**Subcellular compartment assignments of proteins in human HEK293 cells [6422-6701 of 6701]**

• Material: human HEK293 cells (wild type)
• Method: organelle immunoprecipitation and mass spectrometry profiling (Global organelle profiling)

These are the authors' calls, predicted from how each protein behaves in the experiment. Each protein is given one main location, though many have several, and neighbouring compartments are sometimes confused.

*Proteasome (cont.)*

| gene | description | note |
| --- | --- | --- |
| PSMC3 | 26S proteasome regulatory subunit 6A |  |
| PSMC4 | 26S proteasome regulatory subunit 6B |  |
| PSMC5 | 26S proteasome regulatory subunit 8 |  |
| PSMC6 | 26S proteasome regulatory subunit 10B |  |
| PSMD1 | 26S proteasome non-ATPase regulatory subunit 1 |  |
| PSMD11 | 26S proteasome non-ATPase regulatory subunit 11 |  |
| PSMD12 | 26S proteasome non-ATPase regulatory subunit 12 |  |
| PSMD13 | 26S proteasome non-ATPase regulatory subunit 13 |  |
| PSMD14 | 26S proteasome non-ATPase regulatory subunit 14 |  |
| PSMD2 | 26S proteasome non-ATPase regulatory subunit 2 |  |
| PSMD3 | 26S proteasome non-ATPase regulatory subunit 3 |  |
| PSMD4 | 26S proteasome non-ATPase regulatory subunit 4 |  |
| PSMD6 | 26S proteasome non-ATPase regulatory subunit 6 |  |
| PSMD7 | 26S proteasome non-ATPase regulatory subunit 7 |  |
| PSMD8 | 26S proteasome non-ATPase regulatory subunit 8 |  |
| PSME1 | Proteasome activator complex subunit 1 |  |
| PSME2 | Proteasome activator complex subunit 2 |  |
| PSME3 | Proteasome activator complex subunit 3 |  |
| PSME3IP1 | PSME3-interacting protein | UniProt gives nucleus |
| PSME4 | Proteasome activator complex subunit 4 |  |
| PSMG1 | Proteasome assembly chaperone 1 |  |
| PSMG2 | Proteasome assembly chaperone 2 | UniProt gives nucleus |
| PSMG3 | Proteasome assembly chaperone 3 |  |
| PSMG4 | Proteasome assembly chaperone 4 |  |
| RAD23A | UV excision repair protein RAD23 homolog A | UniProt gives nucleus |
| RAD23B | UV excision repair protein RAD23 homolog B |  |
| RNF115 | E3 ubiquitin-protein ligase RNF115 |  |
| RNF181 | E3 ubiquitin-protein ligase RNF181 |  |
| TCP11L1 | T-complex protein 11-like protein 1 |  |
| TCP11L2 | T-complex protein 11-like protein 2 |  |
| TXNL1 | Thioredoxin-like protein 1 |  |
| UBE3A | Ubiquitin-protein ligase E3A |  |
| UBE3C | Ubiquitin-protein ligase E3C |  |
| UBFD1 | Ubiquitin domain-containing protein UBFD1 |  |
| UBLCP1 | Ubiquitin-like domain-containing CTD phosphatase 1 | UniProt gives nucleus |
| UBQLN2 | Ubiquilin-2 |  |
| UBR7 | Putative E3 ubiquitin-protein ligase UBR7 |  |
| UCHL5 | Ubiquitin carboxyl-terminal hydrolase |  |
| USP14 | Ubiquitin carboxyl-terminal hydrolase 14 |  |
| USP15 | Ubiquitin carboxyl-terminal hydrolase 15 |  |
| ZFAND5 | AN1-type zinc finger protein 5 |  |
| ZFAND6 | AN1-type zinc finger protein 6 |  |

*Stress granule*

| symbol | protein name | note |
| --- | --- | --- |
| A8K3S2 | Gametogenetin-binding protein 2 |  |
| ABCF1 | ATP-binding cassette sub-family F member 1 |  |
| ABCF3 | ATP-binding cassette sub-family F member 3 |  |
| AGO1 | Protein argonaute-1 |  |
| AGO2 | Protein argonaute-2 |  |
| AGO3 | Protein argonaute-3 |  |
| ANKHD1 | Ankyrin repeat and KH domain-containing protein 1 |  |
| ANKRD17 | Ankyrin repeat domain-containing protein 17 |  |
| ATXN2 | Ataxin 2 |  |
| ATXN2L | Ataxin 2 like |  |
| AVEN | Cell death regulator Aven | UniProt gives endomembrane system |
| B4DN17 | Methenyltetrahydrofolate synthase domain-containing protein |  |
| BTF3 | Transcription factor BTF3 |  |
| BTF3L4 | Transcription factor BTF3 homolog 4 |  |
| BZW1 | eIF5-mimic protein 2 |  |
| BZW2 | eIF5-mimic protein 1 |  |
| C1orf122 | Uncharacterized protein C1orf122 |  |
| CAPRIN1 | Caprin-1 |  |
| CASC3 | Protein CASC3 |  |
| CCDC9 | Coiled-coil domain containing 9 |  |
| CLUH | Clustered mitochondria protein homolog |  |
| CNBP | CCHC-type zinc finger nucleic acid binding protein |  |
| CNOT1 | CCR4-NOT transcription complex subunit 1 |  |
| CNOT10 | CCR4-NOT transcription complex subunit 10 |  |
| CNOT11 | CCR4-NOT transcription complex subunit 11 |  |
| CNOT2 | CCR4-NOT transcription complex subunit 2 |  |
| CNOT3 | CCR4-NOT transcription complex subunit 3 |  |
| CNOT6 | CCR4-NOT transcription complex subunit 6 |  |
| CNOT6L | CCR4-NOT transcription complex subunit 6-like |  |
| CNOT7 | CCR4-NOT transcription complex subunit 7 |  |
| CNOT8 | CCR4-NOT transcription complex subunit 8 |  |
| CNOT9 | CCR4-NOT transcription complex subunit 9 |  |
| CPEB4 | Cytoplasmic polyadenylation element-binding protein 4 |  |
| CSDE1 | Cold shock domain-containing protein E1 |  |
| DDX1 | ATP-dependent RNA helicase DDX1 |  |
| DDX20 | Probable ATP-dependent RNA helicase DDX20 |  |
| DDX6 | Probable ATP-dependent RNA helicase DDX6 |  |
| DHX29 | ATP-dependent RNA helicase DHX29 |  |
| DHX36 | ATP-dependent DNA/RNA helicase DHX36 |  |
| DHX57 | Putative ATP-dependent RNA helicase DHX57 |  |
| DICER1 | Endoribonuclease Dicer |  |
| DKFZp686P17171 | Uncharacterized protein DKFZp686P17171 |  |
| DKFZp781F05101 | Uncharacterized protein DKFZp781F05101 |  |
| DNAJC2 | DnaJ homolog subfamily C member 2 |  |
| DZIP3 | E3 ubiquitin-protein ligase DZIP3 |  |
| EDF1 | Endothelial differentiation-related factor 1 |  |
| EIF1AX/EIF1AY | Eukaryotic translation initiation factor 1A, X-chromosomal |  |
| EIF1B | Eukaryotic translation initiation factor 1b |  |
| EIF2A | Eukaryotic translation initiation factor 2A |  |
| EIF2AK2 | Interferon-induced, double-stranded RNA-activated protein kinase |  |
| EIF2D | Eukaryotic translation initiation factor 2D |  |
| EIF2S2 | Eukaryotic translation initiation factor 2 subunit 2 |  |
| EIF3A | Eukaryotic translation initiation factor 3 subunit A |  |
| EIF3B | Eukaryotic translation initiation factor 3 subunit B |  |
| EIF3C/EIF3CL | Eukaryotic translation initiation factor 3 subunit C |  |
| EIF3D | Eukaryotic translation initiation factor 3 subunit D |  |
| EIF3E | Eukaryotic translation initiation factor 3 subunit E |  |
| EIF3G | Eukaryotic translation initiation factor 3 subunit G |  |
| EIF3H | Eukaryotic translation initiation factor 3 subunit H |  |
| EIF3I | Eukaryotic translation initiation factor 3 subunit I |  |
| EIF3J | Eukaryotic translation initiation factor 3 subunit J |  |
| EIF3L | Eukaryotic translation initiation factor 3 subunit L |  |
| EIF4A1 | Eukaryotic initiation factor 4A-I |  |
| EIF4A2 | Eukaryotic initiation factor 4A-II |  |
| EIF4B | Eukaryotic translation initiation factor 4B |  |
| EIF4E | Eukaryotic translation initiation factor 4E |  |
| EIF4E2 | Eukaryotic translation initiation factor 4E type 2 |  |
| EIF4G1 | Eukaryotic translation initiation factor 4 gamma 1 |  |
| EIF4G2 | Eukaryotic translation initiation factor 4 gamma 2 |  |
| EIF4G3 | Eukaryotic translation initiation factor 4 gamma 3 |  |
| EIF5 | Eukaryotic translation initiation factor 5 |  |
| EIF5B | Eukaryotic translation initiation factor 5B |  |
| ELAVL2/ELAVL4 | ELAV-like protein 2 |  |
| FAM120A | Family with sequence similarity 120 member A |  |
| FAM120C | Constitutive coactivator of PPAR-gamma-like protein 2 |  |
| FAM193A | Protein FAM193A |  |
| FAM193B | Protein FAM193B |  |
| FAM98A | Protein FAM98A |  |
| FARSB | Phenylalanine--tRNA ligase beta subunit |  |
| FBXO11 | F-box only protein 11 | UniProt gives nucleus and chromosome |
| FKBP3 | Peptidyl-prolyl cis-trans isomerase FKBP3 | UniProt gives nucleus |
| FMR1 | Fragile X mental retardation 1, isoform CRA_e |  |
| FOCAD | Focadhesin |  |
| FUBP3 | Far upstream element-binding protein 3 | UniProt gives nucleus |
| FXR1 | RNA-binding protein FXR1 |  |
| FXR2 | RNA-binding protein FXR2 |  |
| G3BP1 | G3BP stress granule assembly factor 1 |  |
| G3BP2 | Ras GTPase-activating protein-binding protein 2 |  |
| GEMIN2 | Gem-associated protein 2 |  |
| GEMIN4 | Gem (Nuclear organelle) associated protein 4 |  |
| GEMIN5 | Gem-associated protein 5 |  |
| GEMIN6 | Gem-associated protein 6 |  |
| GEMIN7 | Gem-associated protein 7 |  |
| GEMIN8 | Gem-associated protein 8 |  |
| GIGYF2 | GRB10-interacting GYF protein 2 |  |
| GKAP1 | G kinase-anchoring protein 1 | UniProt gives Golgi |
| GPBP1 | Vasculin |  |
| GPBP1L1 | Vasculin-like protein 1 | UniProt gives nucleus |
| HDLBP | Vigilin |  |
| HECA | Headcase protein homolog |  |
| HELZ | Probable helicase with zinc finger domain |  |
| HELZ2 | 3'-5' exoribonuclease HELZ2 |  |
| HERC5 | E3 ISG15--protein ligase HERC5 |  |
| HOOK3 | Protein Hook homolog 3 |  |
| HSPA14 | Heat shock 70 kDa protein 14 |  |
| IBTK | Inhibitor of Bruton tyrosine kinase |  |
| IGF2BP1 | Insulin-like growth factor 2 mRNA-binding protein 1 |  |
| IGF2BP2 | Insulin-like growth factor 2 mRNA-binding protein 2 |  |
| IGF2BP3 | Insulin-like growth factor 2 mRNA-binding protein 3 |  |
| KIF1C | Kinesin-like protein KIF1C |  |
| L1RE1 | LINE-1 retrotransposable element ORF1 protein |  |
| LARP1 | La-related protein 1 |  |
| LARP1B | La ribonucleoprotein 1B |  |
| LARP4 | La-related protein 4 |  |
| LARP4B | La-related protein 4B |  |
| LIN28B | Lin-28 homolog B |  |
| LRRC47 | Leucine-rich repeat-containing protein 47 |  |
| MBNL1 | Muscleblind-like protein 1 |  |
| MCRIP2 | MAPK regulated corepressor interacting protein 2 |  |
| MED22 | Mediator of RNA polymerase II transcription subunit 22 | UniProt gives nucleus |
| METAP1 | Methionine aminopeptidase 1 |  |
| METAP2 | Methionine aminopeptidase 2 |  |
| MEX3A | RNA-binding protein MEX3A |  |
| MIOS | GATOR2 complex protein MIOS | UniProt gives lysosome |
| MKRN1 | E3 ubiquitin-protein ligase makorin-1 |  |
| MOV10 | Helicase MOV-10 |  |
| MSI1 | RNA-binding protein Musashi homolog 1 |  |
| MSI2 | RNA-binding protein Musashi homolog 2 |  |
| MTHFD1 | C-1-tetrahydrofolate synthase, cytoplasmic |  |
| NAA16 | N-alpha-acetyltransferase 16, NatA auxiliary subunit |  |
| NAA25 | N-alpha-acetyltransferase 25, NatB auxiliary subunit |  |
| NAA50 | N-alpha-acetyltransferase 50 |  |
| NACA4P | Putative nascent polypeptide-associated complex subunit alpha-like protein |  |
| NBPF9/NBPF10/NBPF14/… | NBPF family member NBPF9 |  |
| NELFA | Negative elongation factor A | UniProt gives nucleus |
| NELFB | Negative elongation factor B |  |
| NELFE | Negative elongation factor E | UniProt gives nucleus and chromosome |
| NMNAT1 | Nicotinamide/nicotinic acid mononucleotide adenylyltransferase 1 | UniProt gives nucleus |
| NMT1 | Glycylpeptide N-tetradecanoyltransferase 1 |  |
| NUFIP2 | FMR1-interacting protein NUFIP2 |  |
| OBI1 | ORC ubiquitin ligase 1 | UniProt gives chromosome |
| OK/KNS-cl.6 | Ribosomal protein S2 |  |
| OTUD4 | OTU domain-containing protein 4 |  |
| PABPC1 | Polyadenylate-binding protein 1 |  |
| PABPC4 | Polyadenylate-binding protein |  |
| PAIP1 | Polyadenylate-binding protein-interacting protein 1 |  |
| PAIP2 | Polyadenylate-binding protein-interacting protein 2 |  |
| PAN2 | PAN2-PAN3 deadenylation complex catalytic subunit PAN2 |  |
| PAN3 | PAN2-PAN3 deadenylation complex subunit PAN3 |  |
| PBDC1 | Protein PBDC1 |  |
| PDCD2 | Programmed cell death protein 2 | UniProt gives nucleus |
| PRIC295 | Stalled ribosome sensor GCN1 |  |
| PRIM1 | DNA primase small subunit |  |
| PRKRA | Interferon-inducible double-stranded RNA-dependent protein kinase activator A |  |
| PRRC2A | Protein PRRC2A |  |
| PRRC2B | Protein PRRC2B |  |
| PRRC2C | Proline rich coiled-coil 2C |  |
| PUM1 | Pumilio homolog 1 |  |
| PUM2 | PUM2 protein |  |
| PURA | Transcriptional activator protein Pur-alpha | UniProt gives nucleus |
| PURB | Transcriptional regulator protein Pur-beta | UniProt gives nucleus |
| PYM1 | Partner of Y14 and mago |  |
| Q59GW5 | E3 ubiquitin/ISG15 ligase TRIM25 |  |
| Q9NXW1 | Translationally-controlled tumor protein |  |
| R3HDM1 | R3H domain-containing protein 1 |  |
| RBFOX2 | RNA binding protein fox-1 homolog 2 |  |
| RBM47 | RNA-binding protein 47 |  |
| RBMS1 | RNA binding motif single stranded interacting protein 1 isoform 2 |  |
| RBMS2 | RNA-binding motif, single-stranded-interacting protein 2 | UniProt gives nucleus |
| RC3H1 | Roquin-1 |  |
| RC3H2 | Roquin-2 |  |
| RFTN1 | Raftlin, lipid raft linker 1 |  |
| RLIG1 | RNA ligase 1 |  |
| RPAP3 | RNA polymerase II-associated protein 3 |  |
| RPP25L | Ribonuclease P protein subunit p25-like protein | UniProt gives nucleus |
| RPS11 | Small ribosomal subunit protein uS17 |  |
| RPS15 | Small ribosomal subunit protein uS19 |  |
| RPS16 | Small ribosomal subunit protein uS9 |  |
| RPS18 | Small ribosomal subunit protein uS13 |  |
| RPS19 | Small ribosomal subunit protein eS19 |  |
| RPS2 | Small ribosomal subunit protein uS5 |  |
| RPS20 | Small ribosomal subunit protein uS10 |  |
| RPS21 | Small ribosomal subunit protein eS21 |  |
| RPS23 | Small ribosomal subunit protein uS12 |  |
| RPS24 | Small ribosomal subunit protein eS24 |  |
| RPS26/RPS26P11 | Small ribosomal subunit protein eS26 |  |
| RPS28 | Small ribosomal subunit protein eS28 |  |
| RPS29 | Small ribosomal subunit protein uS14 |  |
| RPS3 | Small ribosomal subunit protein uS3 |  |
| RPS3A | Small ribosomal subunit protein eS1 |  |
| RPS4X | Small ribosomal subunit protein eS4, X isoform |  |
| RPS6 | Small ribosomal subunit protein eS6 |  |
| RPS9 | Small ribosomal subunit protein uS4 |  |
| RTCB | RNA-splicing ligase RtcB homolog |  |
| RTRAF | RNA transcription, translation and transport factor protein |  |
| SAMD4B | Protein Smaug homolog 2 |  |
| SCAPER | S phase cyclin A-associated protein in the endoplasmic reticulum | UniProt gives endoplasmic reticulum and nucleus |
| SERBP1 | SERPINE1 mRNA-binding protein 1 |  |
| SETD3 | Actin-histidine N-methyltransferase |  |
| SKIC2 | Superkiller complex protein 2 |  |
| SKIC3 | Superkiller complex protein 3 |  |
| SMG6 | Telomerase-binding protein EST1A |  |
| SMG7 | Nonsense-mediated mRNA decay factor SMG7 |  |
| SMN1 | Survival motor neuron protein |  |
| SPOP | Speckle-type POZ protein |  |
| STAU2 | Double-stranded RNA-binding protein Staufen homolog 2 |  |
| STRAP | Serine-threonine kinase receptor-associated protein |  |
| STXBP4 | Syntaxin-binding protein 4 |  |
| SYNCRIP | Synaptotagmin binding cytoplasmic RNA interacting protein |  |
| TDRD3 | Tudor domain-containing protein 3 |  |
| TNKS1BP1 | 182 kDa tankyrase-1-binding protein |  |
| TNRC6A | Trinucleotide repeat-containing gene 6A protein |  |
| TOP3B | DNA topoisomerase 3-beta-1 |  |
| TRIM25 | E3 ubiquitin/ISG15 ligase TRIM25 |  |
| TRIM56 | E3 ubiquitin-protein ligase TRIM56 |  |
| TRIP4 | Activating signal cointegrator 1 |  |
| TRO | Trophinin |  |
| TTC3 | E3 ubiquitin-protein ligase TTC3 |  |
| TXLNA | Alpha-taxilin |  |
| TXLNG | Gamma-taxilin |  |
| UBAP2 | Ubiquitin-associated protein 2 |  |
| UBAP2L | Ubiquitin associated protein 2 like |  |
| UNK | RING finger protein unkempt homolog |  |
| UNKL | Putative E3 ubiquitin-protein ligase UNKL |  |
| UPF1 | Regulator of nonsense transcripts 1 |  |
| UPF2 | Regulator of nonsense transcripts 2 |  |
| USP10 | Ubiquitin carboxyl-terminal hydrolase 10 |  |
| WDR59 | GATOR2 complex protein WDR59 | UniProt gives lysosome |
| YBX1 | Y-box-binding protein 1 |  |
| YBX3 | Y-box-binding protein 3 |  |
| YTHDF1 | YTH domain-containing family protein 1 |  |
| YTHDF2 | YTH domain-containing family protein 2 |  |
| YTHDF3 | YTH domain-containing family protein 3 |  |
| ZC3H7A | Zinc finger CCCH domain-containing protein 7A | UniProt gives nucleus |
| ZC3H7B | Zinc finger CCCH domain-containing protein 7B | UniProt gives nucleus |
| ZCCHC3 | Zinc finger CCHC domain-containing protein 3 |  |
| ZCRB1 | Zinc finger CCHC-type and RNA-binding motif-containing protein 1 | UniProt gives nucleus and nucleoplasm |
| ZNF598 | E3 ubiquitin-protein ligase ZNF598 |  |